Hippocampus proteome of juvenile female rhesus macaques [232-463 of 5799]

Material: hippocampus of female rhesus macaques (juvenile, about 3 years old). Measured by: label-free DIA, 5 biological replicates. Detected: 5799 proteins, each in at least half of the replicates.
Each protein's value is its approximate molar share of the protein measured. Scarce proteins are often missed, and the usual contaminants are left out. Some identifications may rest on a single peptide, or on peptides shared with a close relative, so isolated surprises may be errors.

Id	Accession	Protein	Amount (%)
LDHA	F6R1N2	L-lactate dehydrogenase	0.058
A0A1D5RJI4	A0A1D5RJI4		0.058
DLAT	F6ZQ28	Dihydrolipoamide acetyltransferase component of pyruvate dehydrogenase complex	0.057
CBR1	F7D1C5	Carbonyl reductase (NADPH)	0.057
STX1B	F7DNS6	Syntaxin-1B	0.057
AP2M1	H9FPP5	AP-2 complex subunit mu	0.056
A0A1D5QKD3	A0A1D5QKD3		0.056
A0A1D5RIA2	A0A1D5RIA2		0.056
UQCRC2	F6QWF3	Ubiquinol-cytochrome c reductase core protein II	0.056
CAP2	H9FNR6	Adenylyl cyclase-associated protein	0.055
SLC25A22	H9FZW0	Mitochondrial glutamate carrier 1	0.055
CAMK2D	F6UGY3	calcium/calmodulin-dependent protein kinase	0.055
F7AG60	F7AG60		0.054
CCT3	G7MDZ6	T-complex protein 1 subunit gamma	0.054
AP2A1	H9FQK7	AP-2 complex subunit alpha	0.054
F7HEQ3	F7HEQ3		0.054
F7DCY3	F7DCY3		0.054
AMPH	H9FT22	Amphiphysin	0.053
TUFM	F7ELD6	Elongation factor Tu	0.053
A0A1D5QS02	A0A1D5QS02		0.052
PACSIN1	G7MRS0	Protein kinase C and casein kinase substrate in neurons protein 1	0.052
RAN	A0A1D5Q7K4	GTP-binding nuclear protein Ran	0.052
MAOB	F7D3H3	Amine oxidase	0.052
HNRNPK	F6VJH6	Heterogeneous nuclear ribonucleoprotein K	0.052
A0A1D5QLQ2	A0A1D5QLQ2		0.052
OMG	F7GZA4	Oligodendrocyte-myelin glycoprotein	0.052
STX1A	A0A1D5QEM1	Syntaxin-1A	0.051
DNM2	I2CY05	Dynamin-2	0.051
RHOA	G7MIM5	Ras homolog family member A	0.051
HNRNPC	H9FTS3	Heterogeneous nuclear ribonucleoproteins C1/C2 isoform b	0.051
EGK_13138	G7NQB2	Tubulin beta chain	0.051
PRDX3	A0A1D5Q4H6	Thioredoxin-dependent peroxide reductase, mitochondrial	0.05
NFASC	F6V3E9	Neurofascin	0.05
S100B	F7ANQ9	Protein S100	0.05
CAMK2B	F6PJW4	calcium/calmodulin-dependent protein kinase	0.05
PYGM	F6Z728	Alpha-1,4 glucan phosphorylase	0.049
AK5	F6V935	Adenylate kinase isoenzyme 5	0.049
AP2S1	A0A1D5QDS7	AP-2 complex subunit sigma	0.049
DLD	A0A1D5Q7R9	Dihydrolipoyl dehydrogenase	0.049
DDAH1	F7HB67	Dimethylarginine dimethylaminohydrolase 1	0.048
A0A1D5Q473	A0A1D5Q473		0.048
AKR1C1	H9FQN9	Aldo-keto reductase family 1 member C1	0.048
ATP5PD	F6PTT2	ATP synthase peripheral stalk subunit d	0.048
SNCG	G7N202	Gamma-synuclein	0.048
ACAT1	F6XC62	Acetyl-CoA acetyltransferase, mitochondrial	0.047
RAB1B	H9EQD3	small monomeric GTPase	0.047
VCP	F7HNI0	Transitional endoplasmic reticulum ATPase	0.047
CDC42	F7FVX9	Cell division control protein 42 homolog	0.047
ADD1	A0A1D5R5T2	Alpha-adducin	0.046
SCAMP5	F6ZIL5	Secretory carrier-associated membrane protein	0.046
F7HS59	F7HS59	Uncharacterized protein	0.046
F7H1H7	F7H1H7		0.046
SEPTIN5	I0FSR0	Septin	0.046
PRKCG	F7H3B3	Protein kinase C	0.046
EGK_10092	G7NKZ6	Intercellular adhesion molecule 5	0.045
ATP6V1E1	A0A1D5Q5L0	ATPase H+ transporting V1 subunit E1	0.045
A0A1D5QX99	A0A1D5QX99		0.045
A0A1D5R3V0	A0A1D5R3V0		0.045
HSPCA	Q3YAP6	Heat shock 90kDa protein 1, alpha	0.045
EGK_00189	G7MGS1	phosphopyruvate hydratase	0.044
NPEPPS	F6TM63	Aminopeptidase	0.044
WDR1	A0A1D5QSK0	WD repeat-containing protein 1	0.044
A0A1D5QUF4	A0A1D5QUF4		0.044
TAGLN3	G7MK53	Transgelin	0.044
NDUFV1	G7NBW8	NADH dehydrogenase [ubiquinone] flavoprotein 1, mitochondrial	0.044
KATNAL2	F7DD56	Katanin p60 ATPase-containing subunit A-like 2	0.043
CCT8	G7MN53	T-complex protein 1 subunit theta	0.043
G7N6T5	G7N6T5		0.043
CEND1	F6QDS4	Cell cycle exit and neuronal differentiation protein 1	0.043
PYGB	F6RV78	Alpha-1,4 glucan phosphorylase	0.043
UBE2D1	A0A1D5R5P7	CDGSH iron-sulfur domain-containing protein 1	0.043
C14H11orf91	A0A1D5RK97	CD59 glycoprotein	0.043
PEA15	G7ME67	Astrocytic phosphoprotein PEA-15	0.043
GSTM2	A0A023JBX5	Glutathione S-transferase	0.043
C10orf116	H9Z3L2	Adipose specific 2	0.043
DLST	F6YI09	Dihydrolipoyllysine-residue succinyltransferase component of 2-oxoglutarate dehydrogenase complex, mitochondrial	0.043
GLO1	F7GRZ9	Lactoylglutathione lyase	0.043
IFITM10	F7H7Y3	Cathepsin D	0.043
OPCML	A0A1D5RIB8	Opioid binding protein/cell adhesion molecule like	0.042
ATP5F1	H9FVK2	ATP synthase subunit b	0.042
CADM2	A0A1D5QTE1	Cell adhesion molecule 2	0.042
SLC25A12	F7F2U3	Calcium-binding mitochondrial carrier protein Aralar1	0.042
DYNLL2	H9ELW3	Dynein light chain	0.042
PCMT1	F7GFV8	Protein-L-isoaspartate O-methyltransferase	0.042
F7CWR5	F7CWR5		0.042
FKBP1A	F6XMD4	peptidylprolyl isomerase	0.042
CPNE6	A0A1D5QDU4	Copine-6	0.041
AP2B1	H9FQN1	AP complex subunit beta	0.041
A0A1D5Q3N9	A0A1D5Q3N9		0.041
I2CUK8	I2CUK8		0.041
EGK_06080	G7NCQ8	Reticulon	0.041
F6YYC4	F6YYC4		0.041
SUCLA2	H9EWH0	Succinate--CoA ligase [ADP-forming] subunit beta, mitochondrial	0.041
TKT	I0FJ64	Transketolase	0.04
EGK_08747	G7NIM4	Contactin-associated protein 1	0.04
RTN3	H9Z0L1	Reticulon	0.04
A0A1D5RED3	A0A1D5RED3		0.039
EGK_00164	G7MGJ6	palmitoyl-CoA hydrolase	0.039
CYC1	F7DMP6	Cytochrome c1, heme protein, mitochondrial	0.039
A0A1D5Q193	A0A1D5Q193		0.039
SRI	A0A1D5Q407	Sorcin	0.039
RAB2A	H9EMC7	small monomeric GTPase	0.039
I2CUW4	I2CUW4		0.039
IDH3G	A0A1D5QTA6	Isocitrate dehydrogenase [NAD] subunit, mitochondrial	0.039
ARPC1A	H9FNS7	Actin-related protein 2/3 complex subunit	0.039
LOC708660	F6Z424	Ubiquinol-cytochrome c reductase hinge protein	0.039
A0A1D5QZP3	A0A1D5QZP3		0.038
PCBP2	F7HME5	Poly(rC) binding protein 2	0.038
A0A1D5Q7S0	A0A1D5Q7S0		0.038
HAPLN1	G7MV77	Hyaluronan and proteoglycan link protein 1	0.037
MAPRE3	F7B5Z1	Microtubule-associated protein RP/EB family member 3	0.037
HPRT1	H9EQK3	Hypoxanthine phosphoribosyltransferase	0.037
SEPTIN3	F7BGT6	Neuronal-specific septin-3	0.037
PHYHIP	F7HAA3	Phytanoyl-CoA hydroxylase-interacting protein	0.037
EGK_16033	G7MRU2	Ankyrin-2	0.037
PSAT1	F7H2J8	Phosphoserine aminotransferase	0.037
RUFY3	A0A1D5QDQ1	RUN and FYVE domain containing 3	0.037
MAPK3	H9F856	Mitogen-activated protein kinase	0.037
A0A1D5QEI2	A0A1D5QEI2		0.036
ASB6	F7H7C0	Ankyrin repeat and SOCS box containing 6	0.036
ATP5MF	A0A1D5Q3R2	Pentatricopeptide repeat-containing protein 1, mitochondrial	0.036
UBA1	G7NT38	Ubiquitin-like modifier-activating enzyme 1	0.036
YWHAQ	F7DW30	14-3-3 protein theta	0.036
RTN1	I2CY00	Reticulon	0.036
LASP1	F7CPT5	LIM and SH3 domain protein 1	0.036
HNRNPD	F7APH2	Heterogeneous nuclear ribonucleoprotein D0	0.036
BIN1	A0A1D5Q949	Bridging integrator 1	0.036
EGK_07765	G7NGA3	Cytochrome c	0.035
F7HMC9	F7HMC9		0.035
SUCLG1	A0A1D5Q7J9	Succinate--CoA ligase [ADP/GDP-forming] subunit alpha, mitochondrial	0.035
Q4FZ96	Q4FZ96	Reticulon	0.035
F6W271	F6W271		0.035
HSPB1	F6XTF7	Heat shock protein beta-1	0.035
F7EZT6	F7EZT6		0.035
PTPA	F7HEH5	Serine/threonine-protein phosphatase 2A activator	0.034
F1D884	F1D884	Anti-quaternary epitope monoclonal antibody heavy chain	0.034
EGK_01496	G7ME63	Immunoglobulin superfamily member 8	0.034
PFKP	H9YX92	ATP-dependent 6-phosphofructokinase	0.034
NIPSNAP1	H9G114	Nipsnap homolog 1	0.034
EGK_02692	G7N310	Actin-depolymerizing factor	0.034
HSPA4L	H9FRE5	Heat shock 70 kDa protein 4L	0.034
EGK_17229	G7MUJ0	Calnexin	0.034
HPCAL4	G7MG96	Hippocalcin-like protein 4	0.034
ANXA5	A0A1D5Q264	Annexin	0.034
KRAS	F6SG80	small monomeric GTPase	0.034
A0A1D5QYW6	A0A1D5QYW6		0.033
A0A1D5QWZ3	A0A1D5QWZ3		0.033
RDX	A0A1D5Q9N1	Radixin	0.033
SEPTIN4	A0A1D5QZS1	Septin 4	0.033
EGK_21311	G8F1J7	Thymosin beta-4	0.033
ARPC2	A0A1D5RJ31	Arp2/3 complex 34 kDa subunit	0.033
NDUFS2	H9FMK6	NADH dehydrogenase [ubiquinone] iron-sulfur protein 2, mitochondrial	0.033
A0A1D5R5B2	A0A1D5R5B2		0.033
NDUFS5	H9FMQ9	NADH dehydrogenase [ubiquinone] iron-sulfur protein 5	0.033
ETFB	H9ETC5	Electron transfer flavoprotein subunit beta	0.033
APOE	I2CYL7	Apolipoprotein E	0.033
SCRN1	H9EW42	Secernin-1 isoform a	0.033
CCT4	A0A1D5R5Z4	T-complex protein 1 subunit delta	0.033
CDO1	F7DU10	Cysteine dioxygenase	0.033
OXCT1	F7GQS5	Succinyl-CoA:3-ketoacid-coenzyme A transferase	0.032
A0A1D5R544	A0A1D5R544		0.032
EGK_10885	G7NLN6	Vesicular glutamate transporter 1	0.032
PTGES3	A0A1D5Q915	Prostaglandin E synthase 3	0.032
NDUFA5	H9F3K3	NADH dehydrogenase [ubiquinone] 1 alpha subcomplex subunit 5	0.032
FABP3	G7MI71	Fatty acid binding protein 3	0.032
PDIA3	F6W4X0	Protein disulfide-isomerase	0.032
A0A1D5R4Q7	A0A1D5R4Q7		0.031
EGK_21185	G8F1B8	NAD(P) transhydrogenase, mitochondrial	0.031
G7NCJ8	G7NCJ8		0.031
ESD	H9FR54	S-formylglutathione hydrolase	0.031
A0A1D5QUZ8	A0A1D5QUZ8		0.031
RHOB	G7N9H0	Rho-related GTP-binding protein RhoB	0.031
A0A1D5QTA7	A0A1D5QTA7		0.031
TALDO1	F6QDW4	Transaldolase	0.031
CARNS1	A0A1D5RJN0	Carnosine synthase 1	0.031
EIF4A2	F6SFF8	RNA helicase	0.031
EGK_08060	G7NI38	Mitochondrial 2-oxoglutarate/malate carrier protein	0.031
EPB41L3	A0A1D5Q5C5	Erythrocyte membrane protein band 4.1 like 3	0.031
ME3	H9FP20	Malic enzyme	0.03
H9FVN2	H9FVN2		0.03
ALDH1A1	F6YY71	aldehyde dehydrogenase (NAD(+))	0.03
GLS	H9ESE7	glutaminase	0.03
NDUFV2	F7HLZ3	NADH dehydrogenase [ubiquinone] flavoprotein 2, mitochondrial	0.03
SH3GL2	A0A1D5QW13	SH3 domain containing GRB2 like 2, endophilin A1	0.03
A0A1D5QNQ0	A0A1D5QNQ0		0.03
EGK_13188	G7MMH7	Protein KNP-I	0.03
EGK_17166	G7MU17	Clathrin light chain	0.03
ST13	F6T7N7	ST13 Hsp70 interacting protein	0.03
DNM1L	F7GI57	Dynamin-1-like protein	0.029
CD47	F7A802	Leukocyte surface antigen CD47	0.029
TPBG	F7CT46	Trophoblast glycoprotein	0.029
ATP5I	H9FVS9	ATP synthase F(0) complex subunit e, mitochondrial	0.029
H9Z620	H9Z620		0.029
ARPC3	F7H998	Actin-related protein 2/3 complex subunit 3	0.029
NDUFA9	F7H7P1	NADH dehydrogenase [ubiquinone] 1 alpha subcomplex subunit 9, mitochondrial	0.029
ATP1B2	G7NIG8	Sodium/potassium-transporting ATPase subunit beta	0.029
A0A1D5Q4P4	A0A1D5Q4P4		0.029
PCBP1	G7NA92	Poly(rC)-binding protein 1	0.029
DCLK1	F7CZB2	Serine/threonine-protein kinase DCLK1	0.029
ABAT	A0A1D5QSB1	4-aminobutyrate aminotransferase	0.028
EGK_20188	G7N1F0	Dihydropyrimidinase-related protein 4	0.028
EGK_10043	G7NNA4	small monomeric GTPase	0.028
LOC714001	F6TWY4	Histone H2B	0.028
CAMKV	H9FZN0	CaM kinase-like vesicle-associated protein	0.028
CORO1A	G7NQK0	Coronin	0.028
MT1G	H9FUP5	Metallothionein	0.028
CALB1	G7MZQ9	Calbindin	0.027
EGK_11518	G7MKY6	MARVEL domain-containing protein	0.027
SKP1	F7H808	Serine/threonine-protein phosphatase	0.027
RAP1A	F7GH95	small monomeric GTPase	0.027
SYN3	F7HFD1	Synapsin III	0.027
A0A1D5Q2R6	A0A1D5Q2R6	Purine rich element binding protein A	0.027
PHYHIPL	H9EM71	Phytanoyl-CoA 2-hydroxylase interacting protein like	0.027
USP5	F7CT78	Ubiquitin carboxyl-terminal hydrolase	0.027
ATP2B4	F7HU61	Calcium-transporting ATPase	0.027
DCTN2	F6UW67	Dynactin subunit 2	0.027
GSTM1	H9Z843	Glutathione S-transferase	0.027
NCKAP1	F7BW72	Nck-associated protein 1	0.026
F7FMQ2	F7FMQ2		0.026
EGK_14236	G7MMX4	Ig-like domain-containing protein	0.026
ACTR10	H9FX46	Actin-related protein 10	0.026
A0A1D5Q361	A0A1D5Q361		0.026
HSPA5	F7C3R1	Endoplasmic reticulum chaperone BIP	0.026
MGST3	F7B1G5	Glutathione S-transferase 3, mitochondrial	0.026
TCP1	F6T4X7	T-complex protein 1 subunit alpha	0.026
PLEC	F6X5W2	Plectin	0.026
GPD2	A0A1D5RJ98	Glycerol-3-phosphate dehydrogenase	0.026
SV2A	G7MGF6	Synaptic vesicle glycoprotein 2A	0.026
A0A1D5R8Z3	A0A1D5R8Z3		0.026
HSPH1	F6Y7D1	Heat shock protein 105 kDa	0.026
F7EW39	F7EW39		0.026
H9ERY2	H9ERY2		0.026